**ZNF131 – Zinc finger protein 131, Homo sapiens**

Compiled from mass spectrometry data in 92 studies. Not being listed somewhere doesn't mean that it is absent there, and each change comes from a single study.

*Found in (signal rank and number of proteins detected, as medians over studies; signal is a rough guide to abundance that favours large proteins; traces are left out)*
- D283 Med cells: no. 3700 of 9600 (1 study)
- MIA PaCa-2 cells: no. 3800 of 8600 (1 study)
- HPAC cells: no. 3200 of 6100 (1 study)
- T-ALL cells: no. 3700 of 7500 (1 study)
- NCI-H2030 cells: no. 3200 of 5000 (1 study)
- NALM-6 cells: no. 4100 of 8100 (1 study)
- THP-1 cells: no. 3300 of 5300 (2 studies, 2700 to 4000)
- K562 cells: no. 4100 of 7300 (9 studies, middle half 3400 to 4500)
- SW1463 cells: no. 4500 of 8600 (1 study)
- cervical squamous cell carcinoma cells: no. 3900 of 6300 (1 study)
- embryoid bodies: no. 4800 of 9500 (1 study)
- germinal vesicle oocytes: no. 3800 of 6000 (1 study)
- Merkel cell carcinoma xenograft tumor (Homo sapiens with Mus musculus): no. 5200 of 11000 (1 study)
- LM2 cells: no. 4400 of 7400 (1 study)
- U2OS cells: no. 4500 of 7800 (2 studies, 3800 to 5200)
- HEK293T cells: no. 4400 of 7300 (4 studies, 3600 to 5700)
- Jurkat cells: no. 4500 of 7500 (3 studies, 4100 to 5100)
- MM.1S cells: no. 4600 of 7600 (2 studies, 4600 to 4700)
- induced pluripotent stem cells: no. 4800 of 8000 (6 studies, 3200 to 6400)
- CD4+ T cells: no. 4800 of 7700 (1 study)
- MD55A3 cells: no. 4900 of 7700 (1 study)
- HEK293 cells: no. 5100 of 7900 (2 studies, 4900 to 5300)
- Flp-In T-REx 293 cells: no. 5200 of 8300 (1 study)
- MEL202 R625G-DEG cells: no. 5100 of 7900 (1 study)
- MCF7 cells: no. 5300 of 8300 (3 studies, 4000 to 5600)
- RKO cells: no. 5000 of 7300 (3 studies, 2700 to 5100)
- KBM-7 cells: no. 5100 of 7500 (1 study)
- RC-K8 cells: no. 5300 of 7800 (1 study)
- mobilized peripheral blood CD34+ cells: no. 5400 of 8300 (1 study)
- JJN-3 cells: no. 5500 of 8400 (1 study)
- KYSE-270 cells: no. 5500 of 8300 (1 study)
- SK-MEL-147 cells: no. 5400 of 8000 (1 study)
- embryonic stem cells: no. 5900 of 9200 (2 studies, 5200 to 6700)
- BT-20 cells: no. 5600 of 8100 (1 study)
- KCNR cells: no. 6000 of 8700 (1 study)
- SH-SY5Y cells: no. 6100 of 9000 (2 studies, 6000 to 6200)
- foreskin fibroblasts: no. 6100 of 8800 (1 study)
- MAST109 cells: no. 6100 of 8700 (1 study)
- 1321N1 cells: no. 7300 of 11000 (1 study)

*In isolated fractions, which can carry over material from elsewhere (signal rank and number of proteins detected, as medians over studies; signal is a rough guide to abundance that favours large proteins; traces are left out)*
- RPE1 cells, chromatin: no. 1000 of 4600 (1 study)

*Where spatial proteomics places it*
- nucleus: NCI-H1568 cells, NCI-H1975 cells, NCI-H2009 cells, NCI-H727 cells, HEK293 cells, iNeurons
- nucleosol: HCC827 cells, MCF7 cells, NCI-H322 cells

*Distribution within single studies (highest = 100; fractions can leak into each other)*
- HPAC cells 100, MIA PaCa-2 cells 13, PANC-1 cells 8, AsPC-1 cells 8, down to SW1990 cells 1
- fractions of neural stem cells: nucleus 100, whole 33, cytosol 23

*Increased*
- human HFFF-TERT fibroblasts; MG132 (from 2 h after infection) vs no MG132, in vaccinia virus infection at 12 h: 1.4× (n=3)
- immortalized human KM155C25 skeletal muscle satellite cells; differentiation day 1 (24 h) vs proliferating myoblasts (day -1): 1.3× (n=3)
- early-stage non-small cell lung cancer tumours; large cell neuroendocrine carcinoma vs adenocarcinoma: 1.6× (n=10)
- human MCF7 breast cancer cells; long-term estrogen-deprived (LTED) vs parental, both serum-starved and unstimulated: 1.7× (n=3)
- human MCF7 breast cancer cells; long-term estrogen-deprived (LTED) cells in their own estrogen-free medium vs parental cells in normal medium: 1.6× (n=3)
- human MCF7 breast cancer cells; tamoxifen-resistant (TAMR) cells with 4-hydroxytamoxifen vs parental cells in normal medium: 1.7× (n=3)
- human MCF7 breast cancer cells; long-term estrogen deprivation vs parental regular medium: 1.7× (n=3)
- human MIA PaCa-2 pancreatic cancer cells; hydroxychloroquine vs water control: quantified only in HCQ (n=3)
- human SKOV3-IP1 ovarian cancer cells; 500 nM decitabine vs untreated: quantified only in decitabine (n=3)
- human SW620 colorectal adenocarcinoma cells vs human SW480 colorectal adenocarcinoma cells; SW620 vs SW480 cells: 1.4× (n=3)
- human U251 glioblastoma cells under continuous temozolomide treatment; temozolomide for 6 days vs untreated: 1.7× (n=5)
- tissue-engineered human veins; reconditioning with whole blood vs decellularized: 2.6× (n=15)

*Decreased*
- primary B cells isolated from human peripheral blood and cultured; EBV infection (4 days) vs uninfected: 1.6× (n=3)
- primary B cells isolated from human peripheral blood and cultured; EBV infection (7 days) vs uninfected: 1.8× (n=3)
- primary B cells isolated from human peripheral blood and cultured; EBV infection (14 days) vs uninfected: 1.9× (n=3)
- primary B cells isolated from human peripheral blood and cultured; EBV infection (28 days) vs uninfected: 2× (n=3)
- human HEK293T cells; chronic heat stress 39 °C for 4 days vs 37 °C, wild type: 1.9× (n=3)
- human HEK293T cells; chronic heat stress 39 °C for 4 days vs 37 °C, Hsp90α knockout: 1.6× (n=3)
- induced hepatocytes differentiated from human iPSCs in culture vs human induced pluripotent stem cells; induced hepatocytes vs iPSCs, both control: quantified only in iPSC control (n=5)
- H9 human embryonic stem cells differentiating into induced neurons by NGN2 induction; day 8 vs day 0 of neuronal differentiation: 1.4× (n=2)
- H9 human embryonic stem cells differentiating into induced neurons by NGN2 induction; day 10 vs day 0 of neuronal differentiation: 1.4× (n=2)
- H9 human embryonic stem cells differentiating into induced neurons by NGN2 induction; day 12 vs day 0 of neuronal differentiation: 1.5× (n=2)
- human iPSC-derived cells carrying doxycycline-inducible NGN2, cultured feeder-free; day 7 of neuronal induction vs undifferentiated iPSCs: 1.9× (n=3)
- human iPSC-derived cells carrying doxycycline-inducible NGN2, cultured feeder-free; day 14 of neuronal induction vs undifferentiated iPSCs: 1.6× (n=3)
- human iPSC-derived endothelial cells vs human induced pluripotent stem cells; iPSC-derived endothelial cells (day 21) vs undifferentiated iPSCs: 3.9× (n=3)
- human induced pluripotent stem cells differentiated into keratinocytes in culture; day 17 of differentiation vs day 0: 1.8× (n=5)
- human Ff-I01 iPSCs differentiated into hepatocyte-like cells in 2D culture; day 13 of differentiation vs day 0 iPSCs: 2× (n=3)
- human Ff-I01 iPSCs differentiated into hepatocyte-like cells in 2D culture; day 17 of differentiation vs day 0 iPSCs: 2.8× (n=2)
- human Ff-I01 iPSCs differentiated into hepatocyte-like cells in 2D culture; day 21 of differentiation vs day 0 iPSCs: 5.1× (n=3)
- human MDA-MB-231 breast cancer cells; palbociclib (7 days) vs DMSO, in serum-containing medium: 1.9× (n=2)
- human MDA-MB-231 breast cancer cells; palbociclib (7 days) vs DMSO, serum-free medium for the last 24 h: 1.6× (n=3)
- human SH-SY5Y neuroblastoma cells; differentiation for 10 days vs undifferentiated, wild type: 1.6× (n=3)
- human naive pluripotent stem cells differentiated in 2D culture toward trophectoderm; 2% DMSO vs N2B27 medium without DMSO: 1.5×
- human WI-38 fibroblast cells; aging vs control: 1.9×

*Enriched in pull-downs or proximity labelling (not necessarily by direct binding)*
- streptavidin pull-downs of biotinylated proteins from human AD-293 cells transiently expressing BirA* fusions, grown with biotin; BirA*-TLK2 pull-down vs BirA* alone: 3.8× (n=9)
- BioID streptavidin pull-downs of BirA*-GR from human Flp-In T-REx 293 cells vs streptavidin pull-downs of BirA* control from human Flp-In T-REx 293 cells; BirA*-GR pull-down vs BirA* alone, both with dexamethasone: quantified only in GR Dex (n=2)
- streptavidin pull-downs from human HEK293 cells; tLT330-BirA*Flag pull-down vs BirA*Flag alone: 3.2× (n=3)
- streptavidin pull-downs from human HEK293T cells transiently expressing BirA* fusion proteins; BirA*-PHF21A pull-down vs BirA*-NLS: 3.7× (n=3)
- streptavidin pull-downs from human HEK293T (Flp-In T-REx 293) cells with tetracycline-induced expression of the biotin ligase BirA*, grown with biotin; PSMA4-BirA* pull-down vs BirA* alone: 3.1× (n=4)
- anti-FLAG pull-downs from nuclear extract of human induced pluripotent stem cells; MBD3-3xFLAG pull-down vs untagged control pull-down: quantified only in MBD3-FLAG (n=3)
- anti-GATA4 pull-downs from nuclear extracts of human iPSC-derived cardiac progenitors; anti-GATA4 pull-down from wild-type vs GATA4-knockout cells: quantified only in wild type (n=3)
- neutravidin pull-downs of biotinylated proteins from human NB4 cells expressing BirA ligase; C/EBPα p42-BirA vs BirA alone: 5.2× (n=8)
- neutravidin pull-downs of biotinylated proteins from human NB4 cells expressing BirA ligase; C/EBPα p30-BirA vs BirA alone: 3.8× (n=4)
- streptavidin pull-downs of biotinylated proteins from human RKO cells expressing TurboID-TRIM52 vs streptavidin pull-downs of biotinylated proteins from human RKO cells expressing TurboID-EGFP; TurboID-TRIM52 pull-down vs TurboID-EGFP pull-down, both with epoxomicin: quantified only in TRIM52 epoxomicin (n=3)
- streptavidin pull-downs from human U2OS Flp-In T-REx cells expressing TurboID fusions, induced with tetracycline for 24 h; TurboID-TAp53β pull-down vs TurboID alone: 4.2× (n=3)
- streptavidin pull-downs from human U2OS Flp-In T-REx cells expressing TurboID fusions, induced with tetracycline for 24 h; TurboID-Δ133p53α pull-down vs TurboID alone: 5.5× (n=3)
- streptavidin pull-downs from human U2OS Flp-In T-REx cells expressing TurboID fusions, induced with tetracycline for 24 h; TurboID-Δ133p53β pull-down vs TurboID alone: 8× (n=3)
- streptavidin pull-downs from human U2OS Flp-In T-REx cells expressing TurboID fusions, induced with tetracycline for 24 h; TurboID-Δ40p53α pull-down vs TurboID alone: 6.3× (n=3)

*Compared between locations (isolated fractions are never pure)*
- Homo sapiens CD4+ T cells; nucleus vs cytosol, resting cells: 7× higher (n=3)
- Homo sapiens HEK293F cells; nuclear fraction vs cytoplasmic fraction: quantified only in nucleus input (n=4)
- human neural stem cells; nucleus vs whole cell input: 3.1× higher (n=4)
- human neural stem cells; nucleus vs cytosol: 4.3× higher (n=4)